== LOC100814084 ATP-dependent Clp protease proteolytic subunit, Glycine max ==

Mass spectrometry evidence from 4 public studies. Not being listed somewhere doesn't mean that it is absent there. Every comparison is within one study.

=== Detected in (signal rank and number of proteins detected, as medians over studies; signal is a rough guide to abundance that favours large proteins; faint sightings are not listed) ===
* leaf	no. 560 of 1900 (3 studies, 450 to 670)
* alternative protein food	no. 2800 of 4300 (1 study)

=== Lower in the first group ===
* Tetranychus urticae infestation (21 days) vs not infested, in leaves of soybean plants (Glycine max): quantified only in control 21 days (n=3)